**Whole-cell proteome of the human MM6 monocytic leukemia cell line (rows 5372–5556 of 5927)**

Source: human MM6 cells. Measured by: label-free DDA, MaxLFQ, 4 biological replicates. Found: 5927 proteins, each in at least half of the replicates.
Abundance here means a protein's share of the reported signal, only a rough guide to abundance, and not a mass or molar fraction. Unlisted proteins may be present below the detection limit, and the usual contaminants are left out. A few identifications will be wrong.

* NCOA2, Nuclear receptor coactivator 2; 5.1 ppm, detected in 3 of 4
* SLC39A8, Metal cation symporter ZIP8; 5.1 ppm, detected in 2 of 4
* RAVER2, Ribonucleoprotein PTB-binding 2; 5.1 ppm
* LPIN1, Phosphatidate phosphatase LPIN1; 5.1 ppm
* ZNF644, Zinc finger protein 644; 5.1 ppm
* ANO10, Anoctamin-10; 5.1 ppm, detected in 3 of 4
* MVB12A, Multivesicular body subunit 12A; 5.1 ppm
* ADPRH, ADP-ribosylhydrolase ARH1; 5.1 ppm
* ACTMAP, Actin maturation protease; 5.1 ppm
* SVIP, Small VCP/p97-interacting protein; 5.1 ppm, detected in 2 of 4
* MMP14, Matrix metalloproteinase-14; 5.1 ppm, detected in 3 of 4
* MBIP, MAP3K12-binding inhibitory protein 1; 5.1 ppm, detected in 3 of 4
* PRKAR1B, cAMP-dependent protein kinase type I-beta regulatory subunit; 5 ppm, detected in 3 of 4
* ECM1, Extracellular matrix protein 1; 5 ppm
* CNPY4, Protein canopy homolog 4; 5 ppm
* PLEKHF1, Pleckstrin homology domain-containing family F member 1; 5 ppm, detected in 3 of 4
* IQGAP3, Ras GTPase-activating-like protein IQGAP3; 5 ppm
* NFXL1, NF-X1-type zinc finger protein NFXL1; 5 ppm
* NECAP1, Adaptin ear-binding coat-associated protein 1; 5 ppm, detected in 3 of 4
* RAB4B, Ras-related protein Rab-4B; 5 ppm
* SPINDOC, Spindlin interactor and repressor of chromatin-binding protein; 5 ppm, detected in 2 of 4
* PVR, Poliovirus receptor; 5 ppm
* TM2D3, TM2 domain-containing protein 3; 5 ppm, detected in 3 of 4
* RPP25L, Ribonuclease P protein subunit p25-like protein; 5 ppm
* BIRC5, Baculoviral IAP repeat-containing protein 5; 5 ppm
* MARVELD1, MARVEL domain-containing protein 1; 5 ppm
* TMEM35B, Transmembrane protein 35B; 5 ppm, detected in 3 of 4
* CLK1, Dual specificity protein kinase CLK1; 5 ppm, detected in 3 of 4
* UQCC4, Ubiquinol-cytochrome c reductase complex assembly factor 4; 5 ppm
* MOCS3, Adenylyltransferase and sulfurtransferase MOCS3; 5 ppm
* CDCA7L, Cell division cycle-associated 7-like protein; 5 ppm
* ISOC2, Isochorismatase domain-containing protein 2; 5 ppm, detected in 3 of 4
* MKNK1, MAP kinase-interacting serine/threonine-protein kinase 1; 5 ppm
* JMJD4, 2-oxoglutarate and iron-dependent oxygenase JMJD4; 5 ppm
* MTFR2, Mitochondrial fission regulator 2; 5 ppm
* NPEPL1, Probable aminopeptidase NPEPL1; 5 ppm
* RNF13, E3 ubiquitin-protein ligase RNF13; 4.9 ppm, detected in 3 of 4
* NTAN1, Protein N-terminal asparagine amidohydrolase; 4.9 ppm
* N4BP1, NEDD4-binding protein 1; 4.9 ppm
* SMIM15, Small integral membrane protein 15; 4.9 ppm
* CLK2, Dual specificity protein kinase CLK2; 4.9 ppm
* MTMR1, Phosphatidylinositol-3-phosphate phosphatase MTMR1; 4.9 ppm
* ATG2B, Autophagy-related protein 2 homolog B; 4.9 ppm
* PUS10, tRNA pseudouridine synthase Pus10; 4.9 ppm
* ZNF761, Zinc finger protein 761; 4.9 ppm, detected in 2 of 4
* MTHFS, 5-formyltetrahydrofolate cyclo-ligase; 4.9 ppm, detected in 3 of 4
* RFXANK, DNA-binding protein RFXANK; 4.9 ppm, detected in 3 of 4
* FAM177A1, Protein FAM177A1; 4.9 ppm, detected in 3 of 4
* ARHGAP26, Rho GTPase-activating protein 26; 4.9 ppm
* ING3, Inhibitor of growth protein 3; 4.9 ppm, detected in 3 of 4
* WASHC3, WASH complex subunit 3; 4.9 ppm
* PACC1, Proton-activated chloride channel; 4.9 ppm
* INTS15, Integrator complex subunit 15; 4.9 ppm, detected in 3 of 4
* BORCS5, BLOC-1-related complex subunit 5; 4.9 ppm
* MTHFSD, Methenyltetrahydrofolate synthase domain-containing protein; 4.9 ppm, detected in 3 of 4
* DENND1B, DENN domain-containing protein 1B; 4.9 ppm, detected in 2 of 4
* UBXN8, UBX domain-containing protein 8; 4.9 ppm, detected in 3 of 4
* TGFBRAP1, Transforming growth factor-beta receptor-associated protein 1; 4.9 ppm
* OAS3, 2'-5'-oligoadenylate synthase 3; 4.9 ppm, detected in 2 of 4
* KCTD9, BTB/POZ domain-containing protein KCTD9; 4.8 ppm, detected in 3 of 4
* TPK1, Thiamine pyrophosphokinase 1; 4.8 ppm
* ALKBH4, Alpha-ketoglutarate-dependent dioxygenase alkB homolog 4; 4.8 ppm
* NUDT14, Uridine diphosphate glucose pyrophosphatase NUDT14; 4.8 ppm
* STON1, Stonin-1; 4.8 ppm, detected in 3 of 4
* MYSM1, Deubiquitinase MYSM1; 4.8 ppm
* TMEM68, DGAT1/2-independent enzyme synthesizing storage lipids; 4.8 ppm
* LIN54, Protein lin-54 homolog; 4.8 ppm
* GCAT, 2-amino-3-ketobutyrate coenzyme A ligase, mitochondrial; 4.8 ppm, detected in 3 of 4
* RAB24, Ras-related protein Rab-24; 4.8 ppm, detected in 3 of 4
* ITFG1, T-cell immunomodulatory protein; 4.8 ppm
* MRPL51, Large ribosomal subunit protein mL51; 4.8 ppm
* PKN2, Serine/threonine-protein kinase N2; 4.8 ppm
* ORC1, Origin recognition complex subunit 1; 4.8 ppm
* CCND3, G1/S-specific cyclin-D3; 4.8 ppm, detected in 3 of 4
* MAD2L2, Mitotic spindle assembly checkpoint protein MAD2B; 4.8 ppm
* WRAP53, Telomerase Cajal body protein 1; 4.7 ppm
* ACYP2, Acylphosphatase-2; 4.7 ppm
* CSPG4, Chondroitin sulfate proteoglycan 4; 4.7 ppm, detected in 2 of 4
* FAM76B, Protein FAM76B; 4.7 ppm, detected in 2 of 4
* GXYLT1, Glucoside xylosyltransferase 1; 4.7 ppm, detected in 3 of 4
* DHRS3, Short-chain dehydrogenase/reductase 3; 4.7 ppm, detected in 3 of 4
* TM7SF3, Transmembrane 7 superfamily member 3; 4.7 ppm
* CARMIL2, Capping protein, Arp2/3 and myosin-I linker protein 2; 4.7 ppm, detected in 2 of 4
* FECH, Ferrochelatase, mitochondrial; 4.7 ppm
* ALDH5A1, Succinate-semialdehyde dehydrogenase, mitochondrial; 4.7 ppm, detected in 3 of 4
* COG4, Conserved oligomeric Golgi complex subunit 4; 4.7 ppm
* WASF1, Actin-binding protein WASF1; 4.7 ppm, detected in 3 of 4
* CEP44, Centrosomal protein of 44 kDa; 4.7 ppm, detected in 3 of 4
* SATB2, DNA-binding protein SATB2; 4.7 ppm, detected in 3 of 4
* FCHSD2, F-BAR and double SH3 domains protein 2; 4.7 ppm, detected in 3 of 4
* MCAT, Malonyl-CoA-acyl carrier protein transacylase, mitochondrial; 4.7 ppm, detected in 3 of 4
* EYA3, Protein phosphatase EYA3; 4.7 ppm
* SLC16A7, Monocarboxylate transporter 2; 4.6 ppm, detected in 3 of 4
* DPH1, 2-(3-amino-3-carboxypropyl)histidine synthase subunit 1; 4.6 ppm
* ARHGAP27, Rho GTPase-activating protein 27; 4.6 ppm, detected in 3 of 4
* ORAI1, Calcium release-activated calcium channel protein 1; 4.6 ppm
* ZNF579, Zinc finger protein 579; 4.6 ppm
* BMP2K, BMP-2-inducible protein kinase; 4.6 ppm
* ZNF800, Zinc finger protein 800; 4.6 ppm
* NAB2, NGFI-A-binding protein 2; 4.6 ppm, detected in 3 of 4
* ZBTB40, Zinc finger and BTB domain-containing protein 40; 4.5 ppm
* CRCP, DNA-directed RNA polymerase III subunit RPC9; 4.5 ppm, detected in 3 of 4
* CIT, Citron Rho-interacting kinase; 4.5 ppm
* TIGAR, Fructose-2,6-bisphosphatase TIGAR; 4.5 ppm
* DNA2, DNA replication ATP-dependent helicase/nuclease DNA2; 4.5 ppm, detected in 3 of 4
* ANKRD46, Ankyrin repeat domain-containing protein 46; 4.5 ppm
* DNAJB14, DnaJ homolog subfamily B member 14; 4.5 ppm
* VSIR, V-type immunoglobulin domain-containing suppressor of T-cell activation; 4.5 ppm, detected in 3 of 4
* UBN1, Ubinuclein-1; 4.5 ppm, detected in 2 of 4
* LRRC8A, Volume-regulated anion channel subunit LRRC8A; 4.5 ppm
* RPS6KB2, Ribosomal protein S6 kinase beta-2; 4.5 ppm
* LRRC41, Leucine-rich repeat-containing protein 41; 4.5 ppm, detected in 3 of 4
* SLCO4C1, Solute carrier organic anion transporter family member 4C1; 4.4 ppm
* MAGED1, Melanoma-associated antigen D1; 4.4 ppm
* THEMIS2, Protein THEMIS2; 4.4 ppm, detected in 3 of 4
* OTUD5, OTU domain-containing protein 5; 4.4 ppm
* SEPTIN3, Neuronal-specific septin-3; 4.4 ppm, detected in 2 of 4
* CREB1/CREM, Cyclic AMP-responsive element-binding protein 1; 4.4 ppm, detected in 2 of 4
* CAND2, Cullin-associated NEDD8-dissociated protein 2; 4.4 ppm
* YEATS2, YEATS domain-containing protein 2; 4.4 ppm
* MANEA, Glycoprotein endo-alpha-1,2-mannosidase; 4.4 ppm, detected in 3 of 4
* MRS2, Magnesium transporter MRS2 homolog, mitochondrial; 4.4 ppm
* CHM, Rab proteins geranylgeranyltransferase component A 1; 4.4 ppm
* DPH6, Diphthine--ammonia ligase; 4.4 ppm
* DESI2, Deubiquitinase DESI2; 4.4 ppm
* TOR2A, Torsin-2A; 4.4 ppm
* NIN, Ninein; 4.4 ppm
* MOB2, MOB kinase activator 2; 4.4 ppm, detected in 3 of 4
* GPR183, G-protein coupled receptor 183; 4.4 ppm
* NCOA6, Nuclear receptor coactivator 6; 4.4 ppm, detected in 3 of 4
* ZYG11B, Protein zyg-11 homolog B; 4.4 ppm
* MAN1A2, Mannosyl-oligosaccharide 1,2-alpha-mannosidase IB; 4.4 ppm, detected in 3 of 4
* CEBPB, CCAAT/enhancer-binding protein beta; 4.4 ppm, detected in 3 of 4
* SLC30A6, Zinc transporter 6; 4.4 ppm
* MED11, Mediator of RNA polymerase II transcription subunit 11; 4.4 ppm
* TSEN15, tRNA-splicing endonuclease subunit Sen15; 4.3 ppm
* MVK, Mevalonate kinase; 4.3 ppm, detected in 3 of 4
* PLA2G15, Lysosomal phospholipase A and acyltransferase; 4.3 ppm
* WDR81, WD repeat-containing protein 81; 4.3 ppm
* TASOR2, Protein TASOR 2; 4.3 ppm, detected in 3 of 4
* ZDHHC2, Palmitoyltransferase ZDHHC2; 4.3 ppm, detected in 3 of 4
* EMC9, ER membrane protein complex subunit 9; 4.3 ppm
* ZFYVE1, Zinc finger FYVE domain-containing protein 1; 4.3 ppm
* PEX6, Peroxisomal ATPase PEX6; 4.3 ppm
* STK11, Serine/threonine-protein kinase STK11; 4.3 ppm, detected in 3 of 4
* ATR, Serine/threonine-protein kinase ATR; 4.3 ppm, detected in 3 of 4
* TBC1D10C, Carabin; 4.3 ppm, detected in 3 of 4
* ERC1, ELKS/Rab6-interacting/CAST family member 1; 4.2 ppm
* CHCHD1, Small ribosomal subunit protein mS37; 4.2 ppm, detected in 2 of 4
* PDZD11, PDZ domain-containing protein 11; 4.2 ppm
* AIG1, Androgen-induced gene 1 protein; 4.2 ppm, detected in 3 of 4
* ZNRF2, E3 ubiquitin-protein ligase ZNRF2; 4.2 ppm, detected in 3 of 4
* OSGEPL1, tRNA N6-adenosine threonylcarbamoyltransferase, mitochondrial; 4.2 ppm
* RAD51C, DNA repair protein RAD51 homolog 3; 4.2 ppm
* BAD, Bcl2-associated agonist of cell death; 4.2 ppm, detected in 3 of 4
* DENND4C, DENN domain-containing protein 4C; 4.2 ppm
* B4GALT5, Beta-1,4-galactosyltransferase 5; 4.2 ppm
* PYROXD1, Pyridine nucleotide-disulfide oxidoreductase domain-containing protein 1; 4.2 ppm, detected in 3 of 4
* TADA1, Transcriptional adapter 1; 4.2 ppm
* PLEKHA2, Pleckstrin homology domain-containing family A member 2; 4.1 ppm, detected in 3 of 4
* TUT4, Terminal uridylyltransferase 4; 4.1 ppm, detected in 2 of 4
* TMT1A, Thiol S-methyltransferase TMT1A; 4.1 ppm, detected in 3 of 4
* CLCN3, H(+)/Cl(-) exchange transporter 3; 4.1 ppm
* SSNA1, Microtubule nucleation factor SSNA1; 4.1 ppm
* ABRAXAS1, BRCA1-A complex subunit Abraxas 1; 4.1 ppm
* NOPCHAP1, NOP protein chaperone 1; 4.1 ppm, detected in 3 of 4
* DNMBP, Dynamin-binding protein; 4.1 ppm, detected in 2 of 4
* WDR20, WD repeat-containing protein 20; 4.1 ppm
* AGTPBP1, Cytosolic carboxypeptidase 1; 4.1 ppm
* TANGO6, Transport and Golgi organization protein 6 homolog; 4.1 ppm, detected in 3 of 4
* RBM23, Probable RNA-binding protein 23; 4.1 ppm
* TMEM164, Transmembrane protein 164; 4.1 ppm
* MNT, Max-binding protein MNT; 4.1 ppm
* TRUB2, Pseudouridylate synthase TRUB2, mitochondrial; 4.1 ppm, detected in 2 of 4
* TAMM41, Phosphatidate cytidylyltransferase, mitochondrial; 4.1 ppm, detected in 3 of 4
* ICAM2, Intercellular adhesion molecule 2; 4.1 ppm
* ATG101, Autophagy-related protein 101; 4.1 ppm, detected in 3 of 4
* MFN1, Mitofusin-1; 4 ppm, detected in 3 of 4
* CCDC88B, Coiled-coil domain-containing protein 88B; 4 ppm
* ST7, Suppressor of tumorigenicity 7 protein; 4 ppm
* SREK1IP1, Protein SREK1IP1; 4 ppm, detected in 2 of 4
* KIDINS220, Kinase D-interacting substrate of 220 kDa; 4 ppm, detected in 3 of 4
* TNRC6A, Trinucleotide repeat-containing gene 6A protein; 4 ppm, detected in 3 of 4
* KIF18B, Kinesin-like protein KIF18B; 4 ppm
* CARD19, Caspase recruitment domain-containing protein 19; 4 ppm